Title: Saccharomyces cerevisiae GLC7 – Serine/threonine-protein phosphatase PP1-2

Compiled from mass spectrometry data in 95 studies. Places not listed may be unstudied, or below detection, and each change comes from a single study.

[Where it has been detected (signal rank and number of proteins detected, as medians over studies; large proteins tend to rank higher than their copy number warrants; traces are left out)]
  meiotic cells: rank 340 of 2600 (1 study)
  colonies: rank 490 of 2500 (1 study)
  cultured cells: rank 550 of 3000 (85 studies, middle half 460 to 680)

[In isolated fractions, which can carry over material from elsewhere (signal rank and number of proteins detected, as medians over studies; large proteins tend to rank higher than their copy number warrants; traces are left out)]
  cultured cells, nucleus: rank 340 of 3400 (2 studies, 290 to 400)
  cultured cells, soluble fraction: rank 320 of 2700 (3 studies, 310 to 500)
  cultured cells, 78,000 g pellet: rank 340 of 2800 (1 study)
  cultured cells, 12,000 g pellet: rank 440 of 3600 (1 study)
  cultured cells, insoluble fraction: rank 420 of 3000 (2 studies, 320 to 520)
  cultured cells, 24,000 g pellet: rank 460 of 3400 (1 study)
  cultured cells, vacuoles: rank 290 of 1200 (3 studies, 270 to 300)
  cultured cells, 6,000 g pellet: rank 530 of 4000 (1 study)
  cultured cells, cytosol: rank 490 of 2600 (1 study)
  cultured cells, mitochondria: rank 570 of 3500 (2 studies, 290 to 850)
  cultured cells, 1,000 g pellet: rank 640 of 3900 (1 study)
  cultured cells, 3,000 g pellet: rank 680 of 3900 (1 study)

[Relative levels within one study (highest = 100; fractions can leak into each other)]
  fractions of cultured cells: whole 100, crude membranes 88, carbonate-washed membranes 83, ER membranes, Rtn1 immunoisolation 33

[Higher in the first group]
  nitrogen limitation (C/N 30) vs carbon limitation — Saccharomyces cerevisiae chemostat cultures at dilution rate 0.2 per hour — 1.7× (n=2)
  nitrogen limitation (C/N 115) vs carbon limitation — Saccharomyces cerevisiae chemostat cultures at dilution rate 0.2 per hour — 2.6× (n=2)

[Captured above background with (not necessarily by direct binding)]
  microcystin-LR beads (rapamycin-treated cells) vs empty beads — pull-downs from Saccharomyces cerevisiae cell lysates — 42× (n=3)
  microcystin-LR beads (exponentially growing cells) vs empty beads — pull-downs from Saccharomyces cerevisiae cell lysates — 46× (n=3)